# TIF5, Eukaryotic translation initiation factor 5 in Saccharomyces cerevisiae

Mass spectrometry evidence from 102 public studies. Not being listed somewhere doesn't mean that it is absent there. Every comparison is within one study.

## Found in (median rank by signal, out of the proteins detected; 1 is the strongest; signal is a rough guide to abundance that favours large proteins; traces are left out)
  cultured cells  #330 of 2800 (92 studies, middle half 280 to 410)
  meiotic cells  #440 of 2600 (1 study)
  colonies  #500 of 2500 (1 study)

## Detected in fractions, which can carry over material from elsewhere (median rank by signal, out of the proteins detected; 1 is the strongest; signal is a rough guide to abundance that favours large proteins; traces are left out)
  cultured cells, insoluble fraction  #210 of 3000 (2 studies, 200 to 210)
  cultured cells, 78,000 g pellet  #240 of 2800 (1 study)
  cultured cells, soluble fraction  #230 of 2700 (3 studies, 220 to 370)
  cultured cells, crude membranes  #350 of 3500 (1 study)
  cultured cells, cytosol  #320 of 2600 (1 study)
  cultured cells, polysome fraction F3  #200 of 840 (1 study)
  cultured cells, polysome fraction F2 (disomes)  #220 of 920 (1 study)
  cultured cells, 24,000 g pellet  #440 of 3400 (1 study)
  cultured cells, nucleus  #450 of 3300 (1 study)
  cultured cells, polysome fraction F4  #230 of 810 (1 study)
  cultured cells, 12,000 g pellet  #640 of 3600 (1 study)
  cultured cells, 1,000 g pellet  #670 of 3900 (1 study)
  cultured cells, carbonate-washed membranes  #600 of 2900 (1 study)
  cultured cells, ribosomes  #510 of 1900 (1 study)
  cultured cells, 3,000 g pellet  #800 of 3900 (1 study)
  cultured cells, mitochondria  #830 of 4100 (1 study)
  cultured cells, chromatin  #960 of 4300 (2 studies, 940 to 980)
  cultured cells, 6,000 g pellet  #940 of 4000 (1 study)

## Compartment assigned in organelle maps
  cytosol  yeast cells

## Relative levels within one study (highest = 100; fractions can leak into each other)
  fractions of cultured cells: whole 100, crude membranes 99, carbonate-washed membranes 70, ER membranes, Rtn1 immunoisolation 35
  fractions of cultured cells: 78,000 g pellet 100, cytosol 87, 24,000 g pellet 48, 1,000 g pellet 43, down to 6,000 g pellet 27

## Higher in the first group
  Zeocin vs untreated, in wild-type cells, in chromatin fraction of alpha-factor G1-arrested Saccharomyces cerevisiae cells: 1.3× (n=3)

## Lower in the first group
  tunicamycin (4 h) vs untreated, in wild-type Saccharomyces cerevisiae cells grown in SCD medium: 1.7× (n=4)
  46 °C for 10 min vs 25 °C, in soluble fraction of Saccharomyces cerevisiae cultures: 2.6× (n=3)
  46 °C for 30 min vs 25 °C, in soluble fraction of Saccharomyces cerevisiae cultures: 5.5× (n=3)
  ethanol vs glucose as carbon source, wild type, in Saccharomyces cerevisiae cells: 1.6× (n=4)

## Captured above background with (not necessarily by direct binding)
  Lsm1-TAP pull-down vs total extract, in TAP-tag purifications from Saccharomyces cerevisiae cells vs total protein extract of Saccharomyces cerevisiae cells: 9.9× (n=3)

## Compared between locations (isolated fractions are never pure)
  pellet vs supernatant fraction, unstressed, in high-speed sedimentation fractions of cross-linked lysate of Saccharomyces cerevisiae cells expressing Myc-tagged Tpk3: 3× lower (n=3)
  Elo3-isolated ER membranes vs whole cell lysate, in Saccharomyces cerevisiae cells expressing Elo3 bait grown in SCD complete medium: 3.5× lower (n=3)
  Rtn1-isolated ER membranes vs whole cell lysate, in Saccharomyces cerevisiae cells expressing Rtn1 bait grown in SCD complete medium: 3.2× lower (n=3)

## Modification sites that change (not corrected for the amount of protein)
  S138 phosphorylation (P38431): rapamycin for 1 h vs untreated, in npr1 deletion cells, in Saccharomyces cerevisiae cells grown in synthetic dextrose complete medium: 1.6× lower (n=3)
  S147 phosphorylation (P38431): nitrogen starvation vs exponential growth, wild type, in Saccharomyces cerevisiae wild-type cells grown in synthetic dextrose complete medium: 2.7× higher (n=6)
  S151 phosphorylation (P38431): rim15 deletion vs wild type, both treated with rapamycin for 1 h, in Saccharomyces cerevisiae cells grown in synthetic dextrose complete medium: 4.6× higher (n=3)
  S151 phosphorylation (P38431): nitrogen starvation vs exponential growth, wild type, in Saccharomyces cerevisiae wild-type cells grown in synthetic dextrose complete medium: 4.1× higher (n=6)
  S172 phosphorylation (P38431): rim15 deletion vs wild type, both treated with rapamycin for 1 h, in Saccharomyces cerevisiae cells grown in synthetic dextrose complete medium: 1.8× higher (n=3)
  S172 phosphorylation (P38431): heat shock vs exponential growth, both untreated, in Saccharomyces cerevisiae cells grown in SD medium: quantified only in exponential untreated (n=3)
  S189 phosphorylation (P38431): starvation vs exponential growth, in Saccharomyces cerevisiae BY4741 cells: 32× higher (n=2)
  S203 phosphorylation (P38431): nitrogen starvation vs exponential growth, wild type, in Saccharomyces cerevisiae wild-type cells grown in synthetic dextrose complete medium: 5.3× higher (n=6)
  T159 phosphorylation (P38431): rapamycin for 1 h vs untreated, in npr1 deletion cells, in Saccharomyces cerevisiae cells grown in synthetic dextrose complete medium: 1.6× lower (n=3)
  T187 phosphorylation (P38431): nitrogen starvation vs exponential growth, wild type, in Saccharomyces cerevisiae wild-type cells grown in synthetic dextrose complete medium: 3× higher (n=6)
  T187 phosphorylation (P38431): starvation vs exponential growth, in Saccharomyces cerevisiae BY4741 cells: 28× higher (n=2)
  T191 phosphorylation (P38431): rapamycin for 1 h vs untreated, in npr1 deletion cells, in Saccharomyces cerevisiae cells grown in synthetic dextrose complete medium: 3.4× higher (n=3)
  T191 phosphorylation (P38431): nitrogen starvation vs exponential growth, wild type, in Saccharomyces cerevisiae wild-type cells grown in synthetic dextrose complete medium: 2.3× higher (n=6)
  T191 phosphorylation (P38431): starvation vs exponential growth, in Saccharomyces cerevisiae BY4741 cells: 4.2× higher (n=2)
  T317 phosphorylation (P38431): nitrogen starvation vs exponential growth, wild type, in Saccharomyces cerevisiae wild-type cells grown in synthetic dextrose complete medium: 1.8× lower (n=6)